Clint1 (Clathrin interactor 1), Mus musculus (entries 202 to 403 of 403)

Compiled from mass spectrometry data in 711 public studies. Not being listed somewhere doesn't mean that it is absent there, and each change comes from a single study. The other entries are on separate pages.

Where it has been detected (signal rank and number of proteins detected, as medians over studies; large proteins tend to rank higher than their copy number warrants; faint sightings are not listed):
  calvarial osteoblasts | rank 1400 of 4800 (1 study)
  muscle stem cells | rank 1600 of 5900 (2 studies, 1500 to 1600)
  heart left ventricle | rank 1300 of 4200 (3 studies, 1300 to 1500)
  Hoxb8 progenitor cells | rank 1400 of 4800 (1 study)
  cortical astrocytes | rank 1700 of 6500 (1 study)
  back skin dermis | rank 910 of 1900 (1 study)
  round spermatids | rank 1600 of 6100 (2 studies, 1300 to 2000)
  activated CD4+ T cells | rank 1400 of 4600 (2 studies, 1400 to 1500)
  hippocampal neurons | rank 1800 of 7300 (2 studies, 1600 to 2000)
  spinal cord stem cell cultures | rank 1500 of 4900 (1 study)
  striatum | rank 1600 of 5700 (7 studies, 1100 to 2500)
  kidney medullary cells | rank 1400 of 4200 (1 study)
  hypothalamus | rank 1700 of 6200 (6 studies, 1400 to 2200)
  thalamus | rank 2000 of 8800 (1 study)
  cortical neurons | rank 1600 of 5800 (6 studies, 1000 to 2300)
  primary neurons | rank 2000 of 9200 (1 study)
  bone marrow-derived macrophages (Mus musculus with Mycobacterium avium) | rank 990 of 2100 (1 study)
  mIMCD-3 cells | rank 1500 of 5100 (2 studies, 970 to 2100)
  NSC-34 cells | rank 1700 of 6300 (1 study)
  aorta | rank 1400 of 4400 (3 studies, 1400 to 1600)
  blastocyst | rank 1500 of 4400 (3 studies, 270 to 1700)
  dorsal root ganglion | rank 1900 of 7900 (3 studies, 1400 to 2300)
  splenic CD4+ T cells | rank 900 of 1700 (1 study)
  nucleus pulposus | rank 1400 of 4300 (1 study)
  cerebellum | rank 1500 of 4800 (10 studies, middle half 1300 to 1900)
  immortalized macrophages | rank 1300 of 3400 (2 studies, 1200 to 1400)
  oocytes | rank 1300 of 3600 (5 studies, 400 to 1700)
  cultured hippocampal neurons | rank 1500 of 4400 (1 study)
  cortical GFP-negative cells | rank 1400 of 3900 (2 studies, 1300 to 1500)
  gastruloids | rank 1600 of 5000 (1 study)
  back skin | rank 1400 of 3600 (1 study)
  reticulocytes | rank 1000 of 2000 (1 study)
  TtT/GF cells | rank 1000 of 2000 (1 study)
  colon crypt stem cells | rank 910 of 1600 (1 study)
  left ventricle | rank 1600 of 4800 (5 studies, 1400 to 2100)
  embryo | rank 1700 of 5400 (2 studies, 1500 to 1900)
  ear dermis | rank 1000 of 2000 (1 study)
  reprogrammed hepatocytes | rank 1400 of 3800 (1 study)
  subcutaneous adipose tissue | rank 2200 of 8700 (1 study)
  embryonic stem cells | rank 1600 of 5000 (24 studies, middle half 1400 to 1900)
  adipose tissue | rank 1900 of 6500 (1 study)
  sciatic nerve | rank 1900 of 6400 (5 studies, 1700 to 3000)
  neural stem cells | rank 1600 of 4000 (3 studies, 1200 to 2000)
  retina | rank 1700 of 4600 (8 studies, middle half 1500 to 2300)
  skin | rank 1300 of 2700 (3 studies, 1000 to 1700)
  lens | rank 1400 of 3100 (2 studies, 1300 to 1400)
  brain | rank 1800 of 5000 (42 studies, middle half 1300 to 2000)
  cortical neurons (Mus musculus with West Nile virus) | rank 1700 of 4800 (1 study)
  testis | rank 1900 of 5500 (8 studies, middle half 1800 to 2100)
  naive CD4+ T cells | rank 1500 of 3500 (4 studies, 870 to 2000)
  cortico-hippocampal neurons | rank 1600 of 3800 (1 study)
  1-cell embryo | rank 1300 of 2500 (1 study)
  CGR8 cells | rank 2000 of 6000 (1 study)
  bone marrow-derived dendritic cells | rank 1400 of 2900 (2 studies, 1100 to 1600)
  cerebral cortex | rank 1800 of 4800 (14 studies, middle half 1400 to 2100)
  hippocampus | rank 1700 of 4300 (36 studies, middle half 1400 to 2000)
  alveolar type 2 cells | rank 1600 of 3700 (1 study)
  hippocampal CA pyramidal cell layer | rank 1600 of 3800 (1 study)
  cochlea | rank 1000 of 1500 (1 study)
  C2C12 myotubes | rank 1600 of 3700 (4 studies, 1100 to 2500)
  2-cell embryo | rank 1300 of 2200 (1 study)
  sperm | rank 1800 of 4600 (2 studies, 1600 to 2000)
  heart | rank 1800 of 4300 (24 studies, middle half 1400 to 2200)
  brainstem | rank 1900 of 5000 (2 studies, 1500 to 2300)
  cortex | rank 2000 of 5400 (2 studies, 1700 to 2300)
  pluripotent stem cells | rank 2300 of 7000 (1 study)
  brown adipose tissue | rank 2000 of 5300 (6 studies, 1300 to 2500)
  spinal cord | rank 1600 of 3400 (4 studies, 1300 to 2000)
  alveolar macrophages | rank 1700 of 4000 (1 study)
  N9 microglia | rank 2200 of 6300 (1 study)
  cecal submucosal edema | rank 1300 of 2100 (1 study)
  activated T cells | rank 1300 of 2300 (1 study)
  dentate gyrus granule cell layer | rank 1700 of 3700 (1 study)
  Hepa 1-6 cells | rank 2200 of 6100 (2 studies, 1600 to 2800)
  visceral adipose tissue | rank 2300 of 6300 (2 studies, 2100 to 2600)
  soleus muscle | rank 2000 of 4800 (5 studies, 980 to 3400)
  skeletal muscle | rank 1800 of 3800 (7 studies, 1200 to 2800)
  muscle satellite cells | rank 1500 of 2700 (1 study)
  induced regulatory T cells | rank 1800 of 3800 (1 study)
  saliva | rank 1600 of 2700 (1 study)
  GT1-7 cells | rank 1900 of 3700 (1 study)
  bone marrow-derived dendritic cells (Mus musculus with Murine coronavirus) | rank 1600 of 2600 (1 study)
  mixed forebrain culture | rank 1800 of 3300 (1 study)
  CT26 cells | rank 1500 of 2100 (1 study)
  Y1 cells | rank 1900 of 3400 (1 study)
  neural retina | rank 2500 of 6200 (2 studies, 1800 to 3200)
  forepaw | rank 1900 of 3500 (1 study)
  nucleus accumbens | rank 2400 of 5400 (1 study)
  circle of Willis | rank 2100 of 4000 (1 study)
  astrocytes | rank 2700 of 6800 (2 studies, 2600 to 2800)
  granulosa cells | rank 1900 of 3200 (1 study)
  ventral tegmental area | rank 1900 of 3200 (1 study)
  gastrocnemius muscle | rank 2100 of 3800 (4 studies, 1800 to 3500)
  3T3-L1 adipocytes | rank 1900 of 3000 (1 study)
  corpus callosum | rank 2500 of 5100 (2 studies, 2200 to 2800)
  KP-1 cells | rank 2100 of 3600 (1 study)
  muscle | rank 2100 of 3500 (2 studies, 1900 to 2300)
  KPK cells | rank 2200 of 3700 (1 study)
  cardiomyocytes | rank 2800 of 5800 (2 studies, 2100 to 3500)
  tibialis anterior muscle | rank 2100 of 3000 (1 study)
  dentate gyrus | rank 2700 of 4700 (1 study)
  muscle-tendon junction | rank 2300 of 3400 (1 study)
  quadriceps muscle | rank 2700 of 4200 (2 studies, 2100 to 3200)
  tendon | rank 2500 of 3600 (1 study)
  cortical cultures (Mus musculus with Human alphaherpesvirus 1) | rank 2700 of 4100 (1 study)

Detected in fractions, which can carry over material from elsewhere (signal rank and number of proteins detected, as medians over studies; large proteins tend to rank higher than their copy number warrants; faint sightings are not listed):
  prostate dorsolateral lobe, extracellular matrix | rank 99 of 1200 (1 study)
  brain endothelial cells, extracellular vesicles | rank 290 of 4900 (1 study)
  induced regulatory T cells, cell surface | rank 220 of 2400 (1 study)
  tail tendon, soluble fraction | rank 240 of 2600 (1 study)
  neocortex, polysomes | rank 240 of 2000 (1 study)
  kidney, nuclear extract | rank 480 of 7200 (1 study)
  macrophages, ribosomes | rank 310 of 1400 (1 study)
  bone marrow-derived dendritic cells, phagosomes | rank 420 of 2300 (1 study)
  testis, 80S ribosomes | rank 340 of 1400 (1 study)
  E0771 LM2 cells, plasma membrane | rank 590 of 3300 (1 study)
  pancreas, soluble fraction | rank 650 of 4000 (1 study)
  lung, nuclear extract | rank 900 of 7400 (1 study)
  brain microvessels, microvascular fragments | rank 1000 of 9100 (1 study)
  RAW264.7 cells, phagosomes | rank 570 of 2800 (1 study)
  intestinal organoids, mitochondria | rank 620 of 2700 (1 study)
  bone marrow-derived macrophages, phagosomes | rank 570 of 2100 (1 study)
  neocortex, 80S ribosomes | rank 590 of 2200 (1 study)
  liver, nuclear extract | rank 1000 of 6500 (1 study)
  stem cells, chromatin | rank 830 of 4300 (1 study)
  primary myoblasts, cytoplasm | rank 790 of 3800 (1 study)
  embryonic fibroblasts, membranes | rank 810 of 3700 (1 study)
  primary hepatocytes, culture medium | rank 730 of 2900 (1 study)
  bone marrow, membranes | rank 1300 of 8500 (1 study)
  hippocampus, cytosol | rank 1200 of 7800 (1 study)
  embryonic stem cells, nucleus | rank 1100 of 6700 (1 study)
  cerebral cortex, synaptoneurosomes | rank 1300 of 8600 (1 study)
  T-cell blasts, exosomes | rank 790 of 3100 (1 study)
  bone marrow neutrophils, neutrophil extracellular traps | rank 980 of 4600 (1 study)
  C2C12 cells, cytoplasm | rank 1200 of 6900 (1 study)
  liver, extracellular matrix | rank 790 of 2800 (1 study)
  heart, membranes | rank 1100 of 4900 (1 study)
  cerebral cortex, cytosol | rank 1400 of 8200 (1 study)
  hepatic stellate cells, membranes | rank 970 of 3900 (1 study)
  small intestinal epithelial cells, membranes | rank 1300 of 6400 (1 study)
  brain, synaptoneurosomes | rank 1100 of 4300 (1 study)
  bone marrow, cytoplasm | rank 1500 of 7300 (1 study)
  cerebral cortex, synaptosomes | rank 1400 of 6400 (2 studies, 1100 to 1700)
  brain and spinal cord, myelin | rank 1200 of 4400 (1 study)
  liver, cytoplasm | rank 1500 of 6600 (1 study)
  hippocampus, synaptosomes | rank 1400 of 6400 (2 studies, 1100 to 1800)
  gonadal white adipocytes, culture medium | rank 1600 of 6900 (1 study)
  C2C12 cells, nucleus | rank 1500 of 5800 (1 study)
  heart left ventricle, soluble fraction | rank 1600 of 5500 (1 study)

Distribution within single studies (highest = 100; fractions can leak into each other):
  kidney 100, liver 79, brain 38
  thymus 100, lung 87, spleen 86, kidney 6
  cultured microglia 100, BV-2 cells 46, microglia 28
  kidney 100, liver 64, large intestine 56, small intestine 51, down to skeletal muscle 23
  paw skin 100, dorsal spinal cord 53, dorsal root ganglion 50, sciatic nerve 27
  fractions of 4T1 cells: large extracellular vesicles 100, blebbisomes 82, 2800 g pellet 65, motile vesicles 61, down to small extracellular vesicles 44

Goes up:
  PGN4.9 nanoadjuvant vs no nanoadjuvant, in IL-4-polarised macrophages [bone marrow-derived macrophages from C57BL/6 mice differentiated in culture with M-CSF]: 3.5-fold (n=3)
  medium from Atg7 knockout adipocytes vs medium from wild type adipocytes, both on high-fat diet [medium conditioned for 24 h by gonadal white adipose tissue adipocytes from high-fat-diet-fed mice]: 1.5-fold (n=4)
  Maea conditional knockout (Vav1-Cre) vs wild type [sorted blood reticulocytes of mice]: 1.4-fold (n=2)
  smooth muscle-specific LRP1 knockout vs wild type [superior mesenteric artery of 14-week-old mice]: 1.9-fold (n=4)
  human aromatase overexpression (AROM+) vs wild type [testis of 11-month-old male mice]: 1.6-fold (n=3)

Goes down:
  anti-IgM (40 h) vs naive [B cells purified from lymph nodes of adult C57BL/6 mice]: 1.6-fold (n=3)
  anti-IgM + anti-CD40 (40 h) vs naive [B cells purified from lymph nodes of adult C57BL/6 mice]: 1.7-fold (n=3)
  CYLD-deficient vs wild-type, day 4 of reprogramming [mouse embryonic fibroblasts and early iPSC colonies during reprogramming with Yamanaka factors]: 1.6-fold (n=3)
  dTAG-V1 (24 h) vs DMSO [ZFP143-FKBP knock-in E14 mouse embryonic stem cells]: 1.6-fold (n=4)
  Ssbp1 knockout vs control [ultrapure mitochondria isolated from hearts of 17-week-old mice]: 1.6-fold (n=5)
  IMT vs vehicle, both on a chow diet [ultrapure mitochondria isolated from liver of adult male C57BL/6N mice on a chow diet]: 3.4-fold (n=3)
  24 h 2D culture of primary hepatocytes vs whole liver [primary hepatocytes isolated from liver of adult male C57BL/6NTac mice and 2D-cultured vs liver of adult male C57BL/6NTac mice]: 2.7-fold (n=8)
  corneal abrasion (18 h) vs basal, in Pax6+/- mutant mice [tears of adult male mice]: 1.8-fold (n=5)

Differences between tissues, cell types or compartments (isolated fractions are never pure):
  MoVes vs small EVs [extracellular vesicles from mouse 4T1 breast cancer cells]: 1.5-fold higher (n=3)
  MoVes vs large EVs [extracellular vesicles from mouse 4T1 breast cancer cells]: 1.9-fold lower (n=3)
  brain capillary fraction vs whole brain lysate [Mus musculus]: 1.9-fold higher (n=4)
  isolated brain endothelial cells vs full brain tissue [Mus musculus]: 1.6-fold higher (n=4)
  GFP-positive interneurons vs GFP-negative cells, both from sham mice [Mus musculus]: 2-fold lower (n=6)
  GFP-positive interneurons vs GFP-negative cells, both sham [Mus musculus]: 1.6-fold lower (n=6)
  distal vs proximal colon epithelium [Mus musculus]: 1.9-fold lower (n=4)
  kidney vs brain [Mus musculus]: 2.6-fold higher (n=2)
  kidney vs brain [Mus musculus]: 1.4-fold higher (n=2)
  kidney vs liver, ZT4 [Mus musculus nuclear extract]: 2.5-fold higher (n=3)
  kidney vs liver, ZT7 [Mus musculus nuclear extract]: 2.3-fold higher (n=3)
  liver vs brain [Mus musculus]: 2.1-fold higher (n=2)
  lung vs kidney [Mus musculus]: 11-fold higher (n=3)
  mesangial cells vs endothelial cells [Mus musculus]: 1.6-fold lower (n=5)
  sorted mast cells vs total peritoneal exudate cells [Mus musculus]: 1.6-fold lower (n=6)
  exosomes vs parental cell lysate [Mus musculus T-cell blasts]: 3.4-fold higher (n=3)
  TIS vs parental cell lysate [Mus musculus T-cell blasts]: 1.9-fold higher (n=3)
  CD8+ vs CD4+ T-cell blast lysate [Mus musculus T-cell blasts]: 1.6-fold lower (n=3)

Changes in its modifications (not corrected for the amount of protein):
  S171 phosphorylation (Q99KN9): JAK2 V617F vs wild-type JAK2, both untreated [mouse Ba/F3 pro-B cells expressing JAK2]: quantified only in WT untreated (n=4)
  S171 phosphorylation (Q99KN9): EPO vs untreated, wild-type JAK2 [mouse Ba/F3 pro-B cells expressing JAK2]: quantified only in WT untreated (n=4)
  S174 phosphorylation (Q99KN9): JAK2 V617F vs wild-type JAK2, both untreated [mouse Ba/F3 pro-B cells expressing JAK2]: quantified only in WT untreated (n=4)
  S235+S240 phosphorylation (Q99KN9): TrkC D240A;D242A knock-in vs wild type [cortex of 4-6 week-old mice]: 2.1-fold higher (n=4)
  S307 phosphorylation (Q99KN9): chronic insulin vs untreated, both insulin-stimulated [mouse 3T3-L1 adipocytes differentiated in culture]: 2.1-fold higher (n=4)
  S307 phosphorylation (Q99KN9): MEK inhibitor vs DMSO [mouse Ba/F3 pro-B cells expressing JAK2 V617F]: 1.6-fold higher (n=4)
  S307+T316 phosphorylation (Q99KN9): TrkC D240A;D242A knock-in vs wild type [cortex of 4-6 week-old mice]: 2.4-fold lower (n=4)
  S319 phosphorylation (Q99KN9): insulin (100 nM, 10 min) vs no insulin, in MPQ-treated cells [mouse 3T3-L1 adipocytes differentiated in culture]: 2.3-fold higher (n=4)
  S465 phosphorylation (Q99KN9): HBSS starvation (1 h) vs fed DMEM, in ULK1-re-expressing cells [ULK1/ULK2 double knockout mouse embryonic fibroblasts]: 1.7-fold higher (n=5)
  S465 phosphorylation (Q99KN9): high KCl (56 mM, 5 min) vs low KCl (5.6 mM, 5 min) [cultured hippocampal neurons from mouse embryos (DIV21)]: 2.8-fold lower (n=4)
  T302 phosphorylation (Q99KN9): JAK2 V617F vs wild-type JAK2, both untreated [mouse Ba/F3 pro-B cells expressing JAK2]: 2.9-fold higher (n=4)
  T302 phosphorylation (Q99KN9): EPO vs untreated, wild-type JAK2 [mouse Ba/F3 pro-B cells expressing JAK2]: 2.5-fold higher (n=4)
  T316 phosphorylation (Q99KN9): quizartinib (24 h) vs untreated [mouse Ba/F3 cells expressing FLT3-ITD with the insertion in the juxtamembrane domain]: 1.7-fold higher (n=4)
  T316 phosphorylation (Q99KN9): TrkC D240A;D242A knock-in vs wild type [cortex of 4-6 week-old mice]: 1.7-fold lower (n=4)
  T316 phosphorylation (Q99KN9): long-acting glucagon analogue vs vehicle, chow diet [liver of mice]: 2.4-fold lower (n=4)
  Y122 phosphotyrosine (Q99KN9): Fgfr2 lacking exon 18 vs full-length Fgfr2 [mouse NMuMG mammary epithelial cells stably expressing the indicated construct]: 2.1-fold higher (n=3)
  Y301 phosphorylation (Q99KN9): chronic insulin vs untreated, both insulin-stimulated [mouse 3T3-L1 adipocytes differentiated in culture]: 2.2-fold higher (n=4)